**Cecal contents metabolites in Swiss Webster mice mono-colonized with Bacteroides thetaiotaomicron versus germ-free mice**

Germ-free male Swiss Webster mice were colonized with a single human gut bacterium, Bacteroides thetaiotaomicron, and kept on standard chow for four weeks; their cecal contents were compared with those of germ-free littermates by reversed-phase LC-MS in negative ion mode. B. thetaiotaomicron is a prominent gut anaerobe that breaks down dietary and host-derived glycans, including mucin sugars.

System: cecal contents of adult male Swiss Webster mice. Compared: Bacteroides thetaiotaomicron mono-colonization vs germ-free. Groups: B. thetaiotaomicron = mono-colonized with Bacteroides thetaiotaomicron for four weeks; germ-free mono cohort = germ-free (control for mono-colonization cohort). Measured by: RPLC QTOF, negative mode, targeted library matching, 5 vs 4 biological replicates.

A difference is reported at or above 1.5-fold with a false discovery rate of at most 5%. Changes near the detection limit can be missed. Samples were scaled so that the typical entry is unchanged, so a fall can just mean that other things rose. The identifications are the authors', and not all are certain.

Of 104 compounds compared, 21 were higher and 13 lower in “B. thetaiotaomicron” than in “germ-free mono cohort”.

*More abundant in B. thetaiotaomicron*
• Indolelactic acid [95×]
• Gulonic acid gamma-lactone [85×]
• CAR 12:0 [53×]
• Aminomalonic acid [40×]
• N-Acetylglucosamine [20×]
• N-Acetylneuraminic acid [12×]
• Hydroxyphenyllactic acid [11×]
• Pentadecanoic acid [9.8×]
• Thymine [9×]
• Levulinic acid [6.7×]
• 2-Hydroxy-3-methylpentanoic acid or 2-Hydroxy-4-methylpentanoic acid [6×]
• Adenine [4.5×]
• Pantothenic acid [4.1×]
• Suberic acid [3×]
• Malic acid [3×]
• 4-Hydroxyproline or 5-Aminolevulinic acid [2.5×]
• 2-Hydroxybutyric acid or 3-Hydroxybutyric acid or 3-Hydroxyisobutyric acid [2.5×]
• N-Acetyltryptophan [2.4×]
• N-Formylmethionine [2×]
• 6-Hydroxynicotinic acid [1.6×]
• Allantoin [1.5×]

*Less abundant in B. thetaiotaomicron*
• Lactose [28×]
• Guanosine [8.3×]
• Glucuronic acid [5×]
• Allothreonine or Homoserine [4.8×]
• Uric acid [3.8×]
• 3-Ureidopropionic acid or Asparagine or Glycyl-glycine [3.8×]
• Uridine [3.4×]
• N-Acetylglutamic acid [2.7×]
• Thymidine [2.5×]
• Serine [2.1×]
• Glutamine [2×]
• Norvaline [2×]
• Pyroglutamic acid [1.9×]

Free N-acetylglucosamine and N-acetylneuraminic acid rise, fitting this species' ability to strip sugars from host mucin glycans. Indolelactic acid and hydroxyphenyllactic acid, reduced products of aromatic amino acids, also increase, while lactose falls strongly. Many of these changes are shared with other colonizing bacteria, so they reflect colonization broadly as much as this particular species.